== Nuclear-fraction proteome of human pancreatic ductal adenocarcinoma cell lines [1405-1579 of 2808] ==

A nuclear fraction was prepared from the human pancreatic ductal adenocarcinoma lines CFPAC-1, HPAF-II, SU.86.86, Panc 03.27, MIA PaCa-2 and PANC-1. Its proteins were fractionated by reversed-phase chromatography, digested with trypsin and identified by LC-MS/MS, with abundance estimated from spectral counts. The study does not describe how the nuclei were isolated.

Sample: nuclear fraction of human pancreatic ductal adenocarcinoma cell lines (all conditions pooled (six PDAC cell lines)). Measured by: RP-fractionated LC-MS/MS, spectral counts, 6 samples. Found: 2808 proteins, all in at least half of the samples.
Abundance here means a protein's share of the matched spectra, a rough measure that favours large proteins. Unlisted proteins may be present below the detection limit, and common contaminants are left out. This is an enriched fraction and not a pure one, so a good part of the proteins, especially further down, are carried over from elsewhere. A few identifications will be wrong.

1405. ERO1A – ERO1-like protein alpha; 97 ppm, found in 4 of 6, known location: endoplasmic reticulum and Golgi
1406. NDUFAF2 – NADH dehydrogenase [ubiquinone] 1 alpha subcomplex assembly factor 2; 97 ppm, known location: mitochondrion
1407. RANBP1 – Ran-specific GTPase-activating protein; 97 ppm, found in 5 of 6
1408. TMEM33 – Transmembrane protein 33; 97 ppm, known location: endoplasmic reticulum and melanosome
1409. NUP58 – Nucleoporin p58/p45; 97 ppm, known location: nucleus and nuclear pore complex
1410. GTF2H4 – General transcription factor IIH subunit 4; 97 ppm, known location: nucleus
1411. PLOD1 – Procollagen-lysine,2-oxoglutarate 5-dioxygenase 1; 97 ppm, found in 3 of 6, known location: rough endoplasmic reticulum membrane
1412. YARS1 – Tyrosine--tRNA ligase, cytoplasmic; 96 ppm, known location: cytoplasm and nucleus
1413. AGPS – Alkyldihydroxyacetonephosphate synthase, peroxisomal; 96 ppm, found in 5 of 6, known location: peroxisome
1414. SERPINB6 – Serpin B6; 96 ppm, found in 5 of 6, known location: cytoplasm
1415. STMP1 – Short transmembrane mitochondrial protein 1; 96 ppm, found in 5 of 6, known location: mitochondrion
1416. METAP1 – Methionine aminopeptidase 1; 96 ppm, found in 4 of 6, known location: cytoplasm
1417. LGMN – Legumain; 96 ppm, found in 5 of 6, known location: lysosome
1418. TIMM8A – Mitochondrial import inner membrane translocase subunit Tim8 A; 96 ppm, found in 5 of 6, known location: mitochondrion
1419. RAB5A – Ras-related protein Rab-5A; 95 ppm, found in 4 of 6, known location: cell membrane and early endosome membrane
1420. LPCAT4 – Lysophospholipid acyltransferase LPCAT4; 95 ppm, found in 5 of 6, known location: endoplasmic reticulum
1421. PARP14 – Protein mono-ADP-ribosyltransferase PARP14; 95 ppm, found in 4 of 6, known location: nucleus and cytoplasm
1422. TOP2B – DNA topoisomerase 2-beta; 95 ppm, found in 4 of 6, known location: nucleus and nucleolus
1423. TOR1AIP2 – Torsin-1A-interacting protein 2; 95 ppm, known location: endoplasmic reticulum and nucleus
1424. MRPL43 – Large ribosomal subunit protein mL43; 95 ppm, known location: mitochondrion
1425. ITM2B – Integral membrane protein 2B; 95 ppm, found in 5 of 6, known location: Golgi and cell membrane
1426. HPRT1 – Hypoxanthine-guanine phosphoribosyltransferase; 95 ppm, found in 5 of 6, known location: cytoplasm
1427. ABCB10 – ATP-binding cassette sub-family B member 10, mitochondrial; 95 ppm, found in 5 of 6, known location: mitochondrion
1428. DHODH – Dihydroorotate dehydrogenase (quinone), mitochondrial; 95 ppm, found in 5 of 6, known location: mitochondrion
1429. PDCD10 – Programmed cell death protein 10; 94 ppm, found in 5 of 6, known location: cytoplasm and Golgi
1430. TMEM209 – Transmembrane protein 209; 94 ppm, known location: membrane and nucleus
1431. PPP1R12A – Protein phosphatase 1 regulatory subunit 12A; 94 ppm, known location: cytoplasm and cytoskeleton
1432. RMND1 – Required for meiotic nuclear division protein 1 homolog; 94 ppm, found in 5 of 6, known location: mitochondrion
1433. PPP1CA – Serine/threonine-protein phosphatase PP1-alpha catalytic subunit; 94 ppm, found in 4 of 6, known location: cytoplasm and nucleus
1434. MTA2 – Metastasis-associated protein MTA2; 94 ppm, found in 5 of 6, known location: nucleus
1435. PSMC6 – 26S proteasome regulatory subunit 10B; 94 ppm, known location: cytoplasm and nucleus
1436. PLPP2 – Phospholipid phosphatase 2; 94 ppm, found in 5 of 6, known location: membrane and cell membrane
1437. TJP1 – Tight junction protein 1; 93 ppm, known location: cell membrane and cell junction
1438. DAXX – Death domain-associated protein 6; 93 ppm, known location: cytoplasm and nucleus
1439. NUP35 – Nucleoporin NUP35; 93 ppm, found in 5 of 6, known location: nucleus and nuclear pore complex
1440. RPS26 – Small ribosomal subunit protein eS26; 93 ppm, found in 5 of 6, known location: cytoplasm and cytosol
1441. PRKCSH – Glucosidase 2 subunit beta; 93 ppm, known location: endoplasmic reticulum
1442. CHRAC1 – Chromatin accessibility complex protein 1; 93 ppm, known location: nucleus
1443. UBXN1 – UBX domain-containing protein 1; 93 ppm, known location: cytoplasm
1444. ERLIN2 – Erlin-2; 93 ppm, found in 5 of 6, known location: endoplasmic reticulum
1445. APOOL – MICOS complex subunit MIC27; 92 ppm, known location: mitochondrion
1446. MGST2 – Microsomal glutathione S-transferase 2; 92 ppm, known location: endoplasmic reticulum and microsome membrane
1447. PRKRA – Interferon-inducible double-stranded RNA-dependent protein kinase activator A; 92 ppm, found in 5 of 6, known location: cytoplasm and perinuclear region
1448. POLR1B – DNA-directed RNA polymerase I subunit RPA2; 92 ppm, found in 5 of 6, known location: nucleus and nucleolus
1449. SUMO3 – Small ubiquitin-related modifier 3; 92 ppm, found in 5 of 6, known location: cytoplasm and nucleus
1450. INTS7 – Integrator complex subunit 7; 92 ppm, found in 3 of 6, known location: nucleus and chromosome
1451. NMNAT1 – Nicotinamide/nicotinic acid mononucleotide adenylyltransferase 1; 92 ppm, found in 5 of 6, known location: nucleus
1452. SH3KBP1 – SH3 domain-containing kinase-binding protein 1; 92 ppm, found in 3 of 6, known location: cytoplasm and cytoskeleton
1453. MKKS – Isoform of Q9NPJ1, Alternative protein MKKS; 91 ppm
1454. PTX3 – Pentraxin-related protein PTX3; 91 ppm, found in 4 of 6, known location: secreted
1455. DAD1 – Dolichyl-diphosphooligosaccharide--protein glycosyltransferase subunit DAD1; 91 ppm, found in 5 of 6, known location: endoplasmic reticulum
1456. INTS2 – Integrator complex subunit 2; 91 ppm, known location: nucleus and cytoplasm
1457. DCXR – L-xylulose reductase; 91 ppm, known location: membrane
1458. DIABLO – Diablo IAP-binding mitochondrial protein; 91 ppm, known location: mitochondrion and cytoplasm
1459. PLIN3 – Perilipin-3; 91 ppm, known location: lipid droplet and endosome membrane
1460. EFR3A – Protein EFR3 homolog A; 91 ppm, found in 4 of 6, known location: cell membrane and cytoplasm
1461. RPL10 – Large ribosomal subunit protein uL16; 91 ppm, found in 5 of 6, known location: cytoplasm
1462. LAMP2 – Lysosome-associated membrane glycoprotein 2; 90 ppm, known location: lysosome and endosome membrane
1463. BID – BH3-interacting domain death agonist; 90 ppm, known location: cytoplasm and mitochondrion
1464. SRSF5 – Serine/arginine-rich splicing factor 5; 90 ppm, found in 4 of 6, known location: nucleus
1465. EPPK1 – Epiplakin; 90 ppm, found in 5 of 6, known location: cytoplasm and cytoskeleton
1466. MORF4L1 – Mortality factor 4-like protein 1; 90 ppm, known location: nucleus
1467. SCRN1 – Secernin-1; 90 ppm, found in 4 of 6, known location: cytoplasm
1468. ZFR – Zinc finger RNA-binding protein; 90 ppm, found in 5 of 6, known location: nucleus and cytoplasm
1469. PMPCA – Mitochondrial-processing peptidase subunit alpha; 90 ppm, known location: mitochondrion
1470. PFAS – Phosphoribosylformylglycinamidine synthase; 90 ppm, found in 3 of 6, known location: cytoplasm
1471. MRPS2 – Small ribosomal subunit protein uS2m; 90 ppm, known location: mitochondrion
1472. AGPAT5 – 1-acyl-sn-glycerol-3-phosphate acyltransferase epsilon; 90 ppm, known location: endoplasmic reticulum and nucleus
1473. CCNB1 – G2/mitotic-specific cyclin-B1; 90 ppm, found in 4 of 6, known location: cytoplasm and nucleus
1474. AIMP1 – Aminoacyl tRNA synthase complex-interacting multifunctional protein 1; 89 ppm, known location: nucleus and cytoplasm
1475. MRPS10 – Small ribosomal subunit protein uS10m; 89 ppm, known location: mitochondrion
1476. SCAMP1 – Secretory carrier-associated membrane protein 1; 89 ppm, found in 5 of 6, known location: Golgi and recycling endosome membrane
1477. SPR – Sepiapterin reductase; 89 ppm, found in 4 of 6, known location: cytoplasm
1478. CIB1 – Calcium and integrin-binding protein 1; 89 ppm, found in 4 of 6, known location: membrane and cell membrane
1479. RPL8 – Large ribosomal subunit protein uL2; 89 ppm, known location: cytoplasm
1480. DDX49 – Probable ATP-dependent RNA helicase DDX49; 89 ppm, found in 5 of 6, known location: nucleus and nucleolus
1481. NNMT – Nicotinamide N-methyltransferase; 89 ppm, found in 4 of 6, known location: cytoplasm
1482. ZFPL1 – Zinc finger protein-like 1; 89 ppm, known location: Golgi
1483. DHX36 – ATP-dependent DNA/RNA helicase DHX36; 89 ppm, found in 5 of 6, known location: nucleus and cytoplasm
1484. RFC4 – Replication factor C subunit 4; 89 ppm, known location: nucleus
1485. CYP20A1 – Cytochrome P450 20A1; 89 ppm, found in 4 of 6, known location: membrane
1486. HNRNPH2 – Heterogeneous nuclear ribonucleoprotein H2; 89 ppm, found in 3 of 6, known location: nucleus and nucleoplasm
1487. TMX1 – Thioredoxin-related transmembrane protein 1; 88 ppm, found in 4 of 6, known location: endoplasmic reticulum and mitochondrion
1488. EHD2 – EH domain-containing protein 2; 88 ppm, found in 5 of 6, known location: cell membrane and membrane
1489. CBX1 – Chromobox protein homolog 1; 88 ppm, found in 5 of 6, known location: nucleus
1490. ECSIT – Evolutionarily conserved signaling intermediate in Toll pathway, mitochondrial; 88 ppm, found in 5 of 6, known location: cytoplasm and nucleus
1491. TPM2 – Tropomyosin beta chain; 88 ppm, found in 5 of 6, known location: cytoplasm and cytoskeleton
1492. WASHC5 – WASH complex subunit 5; 88 ppm, known location: cytoplasm and cytosol
1493. OMA1 – Metalloendopeptidase OMA1, mitochondrial; 87 ppm, known location: mitochondrion
1494. GPC1 – Glypican-1; 87 ppm, found in 5 of 6, known location: cell membrane and endosome
1495. ARCN1 – Coatomer subunit delta; 87 ppm, found in 4 of 6, known location: cytoplasm and Golgi
1496. SARNP – SAP domain-containing ribonucleoprotein; 87 ppm, found in 4 of 6, known location: nucleus
1497. CAV1 – Caveolin-1; 87 ppm, found in 5 of 6, known location: Golgi and cell membrane
1498. BCS1L – Mitochondrial chaperone BCS1; 87 ppm, known location: mitochondrion
1499. PDLIM1 – PDZ and LIM domain protein 1; 86 ppm, found in 5 of 6, known location: cytoplasm and cytoskeleton
1500. PRCC – Proline-rich protein PRCC; 86 ppm, found in 5 of 6, known location: nucleus
1501. ARPC3 – Actin-related protein 2/3 complex subunit 3; 86 ppm, known location: cytoplasm and cytoskeleton
1502. MSMO1 – Methylsterol monooxygenase 1; 86 ppm, known location: endoplasmic reticulum
1503. RAB3D – Ras-related protein Rab-3D; 86 ppm, found in 5 of 6, known location: cell membrane
1504. THRAP3 – Thyroid hormone receptor-associated protein 3; 86 ppm, found in 5 of 6, known location: nucleus and nucleoplasm
1505. TUBB2A – Tubulin beta-2A chain; 86 ppm, found in 3 of 6, known location: cytoplasm and cytoskeleton
1506. WDR74 – WD repeat-containing protein 74; 86 ppm, found in 4 of 6, known location: nucleus and nucleolus
1507. LAS1L – Ribosomal biogenesis protein LAS1L; 86 ppm, found in 5 of 6, known location: nucleus and nucleolus
1508. GSTM3 – Glutathione S-transferase Mu 3; 86 ppm, found in 5 of 6, known location: cytoplasm
1509. BCKDHA – 2-oxoisovalerate dehydrogenase subunit alpha, mitochondrial; 85 ppm, found in 4 of 6, known location: mitochondrion
1510. RPS27A – Ubiquitin-ribosomal protein eS31 fusion protein; 85 ppm, found in 3 of 6, known location: cytoplasm and nucleus
1511. MRM3 – rRNA methyltransferase 3, mitochondrial; 85 ppm, found in 5 of 6, known location: mitochondrion
1512. RTN3 – Reticulon-3; 85 ppm, found in 5 of 6, known location: endoplasmic reticulum and Golgi
1513. STXBP3 – Syntaxin-binding protein 3; 85 ppm, known location: cytoplasm and cytosol
1514. RPA3 – Replication protein A 14 kDa subunit; 85 ppm, found in 5 of 6, known location: nucleus
1515. DNAJC9 – DnaJ homolog subfamily C member 9; 85 ppm, known location: nucleus and cytoplasm
1516. GLS – Glutaminase kidney isoform, mitochondrial; 85 ppm, found in 4 of 6, known location: mitochondrion and cytoplasm
1517. COX6B1 – Cytochrome c oxidase subunit 6B1; 84 ppm, found in 5 of 6, known location: mitochondrion
1518. MYO6 – Unconventional myosin-VI; 84 ppm, known location: Golgi and nucleus
1519. EXOSC10 – Exosome complex component 10; 84 ppm, found in 4 of 6, known location: cytoplasm and nucleus
1520. UMPS – Uridine 5'-monophosphate synthase; 84 ppm, found in 4 of 6
1521. ATP6V1G1 – V-type proton ATPase subunit G 1; 84 ppm, known location: apical cell membrane
1522. AHSA1 – Activator of 90 kDa heat shock protein ATPase homolog 1; 84 ppm, found in 5 of 6, known location: cytoplasm and cytosol
1523. LAMC1 – Laminin subunit gamma-1; 84 ppm, found in 5 of 6, known location: secreted and extracellular space
1524. PGM1 – Phosphoglucomutase-1; 84 ppm, found in 5 of 6, known location: cytoplasm
1525. RPS15A – Small ribosomal subunit protein uS8; 84 ppm, found in 5 of 6, known location: cytoplasm and nucleus
1526. PIN1 – Peptidyl-prolyl cis-trans isomerase NIMA-interacting 1; 84 ppm, found in 4 of 6, known location: nucleus and cytoplasm
1527. EPS8L2 – Epidermal growth factor receptor kinase substrate 8-like protein 2; 84 ppm, found in 5 of 6, known location: cytoplasm and cell projection
1528. STOM – Stomatin; 84 ppm, found in 4 of 6, known location: cell membrane and cytoplasm
1529. HOXB3 – Isoform of P14651, Homeobox protein Hox-B3; 84 ppm
1530. MCCC2 – Methylcrotonoyl-CoA carboxylase beta chain, mitochondrial; 84 ppm, found in 4 of 6, known location: mitochondrion
1531. USP5 – Ubiquitin carboxyl-terminal hydrolase 5; 83 ppm, found in 5 of 6, known location: cytoplasm and stress granule
1532. TPM1 – Tropomyosin alpha-1 chain; 83 ppm, found in 5 of 6, known location: cytoplasm and cytoskeleton
1533. TOMM34 – Mitochondrial import receptor subunit TOM34; 83 ppm, known location: cytoplasm and mitochondrion
1534. STX18 – Syntaxin-18; 83 ppm, known location: endoplasmic reticulum and Golgi
1535. SERBP1 – SERPINE1 mRNA-binding protein 1; 82 ppm, known location: cytoplasm and nucleus
1536. RAB5B – Ras-related protein Rab-5B; 82 ppm, known location: cell membrane and early endosome membrane
1537. CARS2 – Probable cysteine--tRNA ligase, mitochondrial; 82 ppm, known location: mitochondrion
1538. MRPL53 – Large ribosomal subunit protein mL53; 82 ppm, found in 5 of 6, known location: mitochondrion
1539. CETN2 – Centrin-2; 82 ppm, known location: cytoplasm and cytoskeleton
1540. EMC2 – ER membrane protein complex subunit 2; 82 ppm, known location: endoplasmic reticulum
1541. ALG1 – Chitobiosyldiphosphodolichol beta-mannosyltransferase; 82 ppm, found in 5 of 6, known location: endoplasmic reticulum
1542. NDUFA1 – NADH dehydrogenase [ubiquinone] 1 alpha subcomplex subunit 1; 81 ppm, known location: mitochondrion
1543. SNX2 – Sorting nexin-2; 81 ppm, found in 4 of 6, known location: early endosome membrane and cell projection
1544. GDA – Guanine deaminase; 81 ppm, found in 3 of 6
1545. RBFA – Putative ribosome-binding factor A, mitochondrial; 81 ppm, known location: mitochondrion
1546. RBM27 – RNA-binding protein 27; 81 ppm, found in 5 of 6, known location: cytoplasm and nucleus
1547. HTATIP2 – Protein HTATIP2; 81 ppm, known location: cytoplasm
1548. BUD31 – Protein BUD31 homolog; 81 ppm, known location: nucleus
1549. TMED4 – Transmembrane emp24 domain-containing protein 4; 81 ppm, found in 5 of 6, known location: endoplasmic reticulum
1550. RPS23 – Small ribosomal subunit protein uS12; 80 ppm, known location: cytoplasm and cytosol
1551. MSI2 – RNA-binding protein Musashi homolog 2; 80 ppm, known location: cytoplasm
1552. NCBP2 – Nuclear cap-binding protein subunit 2; 80 ppm, known location: nucleus and cytoplasm
1553. PDLIM5 – PDZ and LIM domain protein 5; 80 ppm, found in 5 of 6, known location: postsynaptic density and presynapse
1554. CSTF2T – Cleavage stimulation factor subunit 2 tau variant; 80 ppm, found in 4 of 6, known location: nucleus
1555. RPP30 – Ribonuclease P protein subunit p30; 80 ppm, known location: nucleus and nucleolus
1556. ACSL4 – Long-chain-fatty-acid--CoA ligase 4; 80 ppm, known location: mitochondrion and peroxisome
1557. MED15 – Mediator of RNA polymerase II transcription subunit 15; 80 ppm, found in 4 of 6, known location: cytoplasm and nucleus
1558. UTP25 – U3 small nucleolar RNA-associated protein 25 homolog; 80 ppm, found in 4 of 6, known location: nucleus and nucleolus
1559. CDK7 – Cyclin-dependent kinase 7; 80 ppm, found in 5 of 6, known location: nucleus and cytoplasm
1560. TMEM70 – Transmembrane protein 70, mitochondrial; 79 ppm, known location: mitochondrion
1561. MRGBP – MRG/MORF4L-binding protein; 79 ppm, found in 5 of 6, known location: nucleus
1562. RPL32 – Large ribosomal subunit protein eL32; 79 ppm, found in 5 of 6, known location: cytoplasm
1563. SRFBP1 – Serum response factor-binding protein 1; 79 ppm, known location: cytoplasm and perinuclear region
1564. PROM1 – Prominin-1; 79 ppm, found in 4 of 6, known location: apical cell membrane and cell projection
1565. LPCAT3 – Lysophospholipid acyltransferase 5; 79 ppm, found in 5 of 6, known location: endoplasmic reticulum
1566. LMF2 – Lipase maturation factor 2; 79 ppm, found in 5 of 6, known location: endoplasmic reticulum
1567. CTTN – Src substrate cortactin; 79 ppm, found in 4 of 6, known location: cytoplasm and cytoskeleton
1568. MET – Hepatocyte growth factor receptor; 79 ppm, found in 4 of 6, known location: membrane and secreted
1569. EIF4E – Eukaryotic translation initiation factor 4E; 79 ppm, found in 4 of 6, known location: cytoplasm and p-body
1570. RDH11 – Retinol dehydrogenase 11; 78 ppm, found in 5 of 6, known location: endoplasmic reticulum
1571. AUP1 – Lipid droplet-regulating VLDL assembly factor AUP1; 78 ppm, found in 5 of 6, known location: endoplasmic reticulum and lipid droplet
1572. ITPR3 – Inositol 1,4,5-trisphosphate-gated calcium channel ITPR3; 78 ppm, known location: endoplasmic reticulum and cytoplasmic vesicle
1573. CTSC – Dipeptidyl peptidase 1; 78 ppm, found in 4 of 6, known location: lysosome
1574. CELF1 – CUGBP Elav-like family member 1; 78 ppm, found in 5 of 6, known location: nucleus and cytoplasm
1575. C8orf82 – UPF0598 protein C8orf82; 78 ppm, found in 5 of 6
1576. NIPSNAP2 – Protein NipSnap homolog 2; 78 ppm, found in 4 of 6, known location: mitochondrion
1577. COMMD9 – COMM domain-containing protein 9; 78 ppm, known location: nucleus and cytoplasmic vesicle
1578. GNPNAT1 – Glucosamine 6-phosphate N-acetyltransferase; 78 ppm, found in 5 of 6, known location: Golgi and endosome membrane
1579. RMDN3 – Regulator of microtubule dynamics protein 3; 77 ppm, known location: mitochondrion and cytoplasm